Mcfd2, Multiple coagulation factor deficiency protein 2 homolog, Rattus norvegicus

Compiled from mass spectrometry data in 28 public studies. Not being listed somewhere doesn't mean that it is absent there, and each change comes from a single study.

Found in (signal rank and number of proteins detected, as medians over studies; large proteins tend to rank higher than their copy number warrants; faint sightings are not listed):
• submandibular gland [rank 640 of 4700 (1 study)]
• liver [rank 930 of 3300 (9 studies, middle half 810 to 1200)]
• prostate [rank 1100 of 3900 (1 study)]
• primary hepatocytes [rank 910 of 2200 (1 study)]
• glomerulus [rank 1600 of 6200 (1 study)]
• RCS cells [rank 1200 of 3400 (1 study)]
• bone marrow mesenchymal stromal cells [rank 1900 of 7300 (1 study)]
• heart [rank 1600 of 5400 (2 studies, 770 to 2500)]
• cardiac fibroblasts [rank 1300 of 2800 (1 study)]
• kidney tubules [rank 1900 of 5900 (1 study)]
• kidney [rank 2200 of 7300 (3 studies, 1600 to 3500)]
• cardiomyocytes [rank 1500 of 3000 (1 study)]
• atrial cardiomyocytes [rank 1800 of 4400 (1 study)]
• spleen [rank 1500 of 2600 (1 study)]
• lung [rank 1600 of 2700 (1 study)]
• PC12 cells [rank 1900 of 3900 (1 study)]
• testis [rank 1900 of 3000 (2 studies, 1600 to 2100)]
• left ventricle [rank 2600 of 5400 (1 study)]
• INS-1 cells [rank 2500 of 4600 (1 study)]
• cortical neurons [rank 2700 of 4700 (1 study)]
• left atrium [rank 3000 of 5600 (1 study)]
• right atrium [rank 3000 of 5700 (1 study)]
• right ventricle [rank 3000 of 5300 (1 study)]
• neurointermediate lobe of pituitary [rank 4100 of 7300 (2 studies, 3700 to 4500)]
• INS-1E cells [rank 6000 of 10000 (1 study)]

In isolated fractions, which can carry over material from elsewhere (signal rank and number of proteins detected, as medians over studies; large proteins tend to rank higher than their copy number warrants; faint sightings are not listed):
• INS-1E cells, membranes [rank 1200 of 9300 (1 study)]

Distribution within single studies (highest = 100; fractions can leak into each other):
• liver 100, testis 16, spleen 14, kidney 14, down to brain 3
• fractions of INS-1E cells: membranes 100, whole 7, nucleus 5

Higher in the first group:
• pregnancy (day 18 of gestation) vs non-pregnant — liver of adult female Wistar rats — 1.7× (n=7)

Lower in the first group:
• angiotumoroid (tumor cells plus microvascular fragments) vs tumor cell spheroid — angiotumoroids of primary rat breast tumor cells co-cultured with adipose-derived microvascular fragments in low-attachment culture vs spheroids of primary rat breast tumor cells grown in low-attachment culture — 1.5× (n=4)
• 7-day myotubes vs undifferentiated myoblasts — membrane-enriched fraction of rat L6 myoblast cell line differentiated into myotubes — 1.8× (n=3)

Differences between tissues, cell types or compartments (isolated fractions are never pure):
• brain vs liver — Rattus norvegicus — quantified only in liver (n=3)
• membrane fraction vs total lysate — Rattus norvegicus INS-1E cells — 11× higher (n=3)
• kidney vs liver — Rattus norvegicus — 3.9× lower (n=3)
• liver vs brain — Rattus norvegicus — 25× higher (n=8, technical repeats)
• skeletal muscle vs liver, both fresh frozen — Rattus norvegicus — 6.3× lower (n=4)
• testis vs liver, both fresh frozen — Rattus norvegicus — 4.6× lower (n=4)
• testis vs liver — Rattus norvegicus — 2.6× lower (n=3)